**PC 35:4**

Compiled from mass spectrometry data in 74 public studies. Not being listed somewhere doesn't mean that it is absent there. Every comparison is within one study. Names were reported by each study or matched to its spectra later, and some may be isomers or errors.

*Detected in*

* blood plasma (Homo sapiens) [13 studies]
* blood serum (Homo sapiens) [6 studies]
* blood plasma (Rattus norvegicus) [4 studies]
* skeletal muscle (Mus musculus) [3 studies]
* blood plasma (Mus musculus) [3 studies]
* sciatic nerve (Mus musculus) [3 studies]
* liver (Mus musculus) [3 studies]
* cerebral cortex (Mus musculus) [3 studies]
* kidney (Mus musculus) [2 studies]
* retina (Mus musculus) [2 studies]
* blood serum (Mus musculus) [2 studies]
* basal ganglia (Mus musculus) [2 studies]
* cerebellum (Mus musculus) [2 studies]
* hippocampus (Mus musculus) [2 studies]
* hypothalamus (Mus musculus) [2 studies]
* medulla (Mus musculus) [2 studies]
* midbrain (Mus musculus) [2 studies]
* pons (Mus musculus) [2 studies]
* thalamus (Mus musculus) [2 studies]
* lung airways (Mus musculus) [2 studies]
* bulb (Allium sativum) [1 study]
* blood plasma (Bos taurus) [1 study]
* duodenum (Canis lupus familiaris) [1 study]
* ileum (Canis lupus familiaris) [1 study]
* colon (Canis lupus familiaris) [1 study]
* rectum (Canis lupus familiaris) [1 study]
* blood plasma (Canis lupus familiaris) [1 study]
* skeletal muscle (Danio rerio) [1 study]
* fruit (Fragaria x ananassa) [1 study]
* kidney (Homo sapiens) [1 study]
* bronchoalveolar lavage fluid (Homo sapiens) [1 study]
* Huh7 cells (Homo sapiens) [1 study]
* subcutaneous adipose tissue (Homo sapiens) [1 study]
* GSC 8-11 cells (Homo sapiens) [1 study]
* pancreatic cyst fluid (Homo sapiens) [1 study]
* skeletal muscle (Homo sapiens) [1 study]
* muscle (Homo sapiens) [1 study]
* K562 cells (Homo sapiens) [1 study]
* iPSC-derived cardiomyocytes (Homo sapiens) [1 study]
* liver (Homo sapiens) [1 study]
* 22Rv1 cells (Homo sapiens) [1 study]
* umbilical cord blood plasma (Homo sapiens) [1 study]
* cord blood plasma (Homo sapiens) [1 study]
* A375 cells (Homo sapiens) [1 study]
* MIA PaCa-2 cells (Homo sapiens) [1 study]
* frontal cortex (Homo sapiens) [1 study]
* blood (Homo sapiens) [1 study]
* white adipose tissue (Homo sapiens) [1 study]
* leaf (Lactuca sativa) [1 study]
* fruit (Malus domestica) [1 study]
* juvenile whole animal (Metacarcinus magister) [1 study]
* whole animal (Metacarcinus magister) [1 study]
* ear skin (Mus musculus) [1 study]
* small intestine (Mus musculus) [1 study]
* testis (Mus musculus) [1 study]
* cecal contents (Mus musculus) [1 study]
* proximal small intestine (Mus musculus) [1 study]
* distal small intestine (Mus musculus) [1 study]
* gastric antrum (Mus musculus) [1 study]
* gastric corpus (Mus musculus) [1 study]
* dorsal root ganglion (Mus musculus) [1 study]
* olfactory bulb (Mus musculus) [1 study]
* blood serum (Mus musculus with Toxoplasma gondii) [1 study]
* heart (Mus musculus) [1 study]
* lung (Mus musculus) [1 study]
* mPDAC1 cells (Mus musculus) [1 study]
* pancreatic cancer cells (Mus musculus) [1 study]
* feces (Mus musculus) [1 study]
* leaf (Ocimum basilicum) [1 study]
* supraspinatus muscle (Rattus norvegicus) [1 study]
* distal colon (Rattus norvegicus) [1 study]
* colon (Rattus norvegicus) [1 study]
* intestinal neoplasm (Rattus norvegicus) [1 study]
* blood serum (Rattus norvegicus) [1 study]
* hippocampus (Rattus norvegicus) [1 study]
* gastrocnemius muscle (Rattus norvegicus) [1 study]
* heart (Rattus norvegicus) [1 study]
* kidney (Rattus norvegicus) [1 study]
* lung (Rattus norvegicus) [1 study]
* liver (Rattus norvegicus) [1 study]
* fruit (Solanum lycopersicum) [1 study]

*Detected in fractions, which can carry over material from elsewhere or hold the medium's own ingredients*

* blood plasma, HDL (Homo sapiens) [1 study]
* frontal cortex, extracellular vesicles (Homo sapiens) [1 study]
* gastric antrum, isolated glands (Mus musculus) [1 study]
* gastric corpus, isolated glands (Mus musculus) [1 study]
* gastrocnemius muscle, mitochondria (Rattus norvegicus) [1 study]

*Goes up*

* deoxycholic acid in drinking water vs plain water, both on chow diet [serum of adult male C57BL/6 mice]: 1.9x (n=11)
* high fat diet vs control diet, in Chchd10 S55L mutant mice [serum of 250-day-old female mice]: 1.5x (n=6)
* house dust mite sensitization vs saline, filtered air [microdissected lung airways of adult male BALB/c mice]: 1.5x (n=8)
* alpha-eleostearic acid (50 uM, 24 h) vs vehicle, in RPMI [mouse pancreatic ductal adenocarcinoma mPDAC1 cells cultured in RPMI]: 2.3x (n=3)
* alpha-eleostearic acid (50 uM, 24 h) vs vehicle, in TIFM [mouse pancreatic ductal adenocarcinoma mPDAC1 cells cultured in tumor interstitial fluid medium (TIFM)]: 2.8x (n=3)
* alpha-eleostearic acid (50 uM, 24 h) vs vehicle, in TIFM plus arginine [mouse pancreatic ductal adenocarcinoma mPDAC1 cells cultured in TIFM supplemented with arginine (1.149 mM)]: 2.8x (n=3)

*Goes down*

* high-fat diet vs low-fat control diet, before meal [blood plasma of rats fed a high-fat diet vs blood plasma of rats fed a low-fat control diet]: 1.7x (n=10)
* high-fat diet vs low-fat control diet, after meal [blood plasma of rats fed a high-fat diet vs blood plasma of rats fed a low-fat control diet]: 1.6x (n=10)
* lipid-depleted vs lipid-replete serum, in RPMI [KrasG12D; Trp53-null mouse pancreatic ductal adenocarcinoma cells (mPDAC1) cultured in RPMI-1640]: 2.3x (n=3)
* lipid-depleted vs lipid-replete serum, in TIFM [KrasG12D; Trp53-null mouse pancreatic ductal adenocarcinoma cells (mPDAC1) cultured in TIFM]: 2x (n=3)
* Fads2 knockout vs wild type [skeletal muscle of 8-10 week old male C57BL/6J mice]: 2x (n=3)
* Fads2 knockout vs wild type [small intestine of 8-10 week old male C57BL/6J mice]: 4.1x (n=3)
* 60 days after rotator cuff tear vs before tear [left supraspinatus muscle of rats]: 1.8x (n=5)
* Fads2 knockout vs wild type [testis of 8-10 week old male C57BL/6J mice]: 5.6x (n=3)